**Large ribosomal subunit protein bL33A (rpmGA) in Bacillus subtilis**

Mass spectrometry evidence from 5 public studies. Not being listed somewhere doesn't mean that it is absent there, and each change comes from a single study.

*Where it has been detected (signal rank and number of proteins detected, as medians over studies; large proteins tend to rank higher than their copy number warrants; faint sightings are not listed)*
- cultured cells — rank 330 of 1700 (5 studies, 8 to 880)

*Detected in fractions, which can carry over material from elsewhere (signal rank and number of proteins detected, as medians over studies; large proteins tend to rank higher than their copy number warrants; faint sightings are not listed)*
- cultured cells, soluble fraction — rank 64 of 1700 (1 study)

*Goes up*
- 3% ethanol (60 min) vs untreated, in stressosome deletion strain [Bacillus subtilis PY79 cells with clean deletion of rsbRA-rsbS and all other stressosome components]: 2-fold (n=3)

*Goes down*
- transition phase vs late exponential phase, wild type [Bacillus subtilis 168 cells grown in LB]: 2.5-fold (n=4)
- ymcA deletion vs wild type, late exponential phase [Bacillus subtilis 168 cells grown in LB]: 1.6-fold (n=4)